TY1A-DR2 Transposon Ty1-DR2 Gag polyprotein in Saccharomyces cerevisiae

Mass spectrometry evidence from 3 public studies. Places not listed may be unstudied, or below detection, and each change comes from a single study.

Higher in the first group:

- spe1 deletion vs wild type, both under 6 h nitrogen starvation — Saccharomyces cerevisiae BY4741 yeast cells — 1.6-fold (n=4)
- ubc4 deletion vs wild type — exponentially growing Saccharomyces cerevisiae W303 cells in YEPD medium at 25 °C — 1.6-fold (n=3)

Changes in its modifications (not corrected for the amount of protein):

- S363 phosphorylation (Q03964): nocodazole mitotic arrest (90 min) vs early S-phase (30 min) after release from G1 — W303 Saccharomyces cerevisiae cells synchronized in G1 with alpha factor and released — 1.3-fold higher (n=3)
- T375 phosphorylation (Q03964): nocodazole mitotic arrest (90 min) vs early S-phase (30 min) after release from G1 — W303 Saccharomyces cerevisiae cells synchronized in G1 with alpha factor and released — 1.7-fold lower (n=3)
- T421 phosphorylation (Q03964): nocodazole mitotic arrest (90 min) vs early S-phase (30 min) after release from G1 — W303 Saccharomyces cerevisiae cells synchronized in G1 with alpha factor and released — 1.9-fold lower (n=3)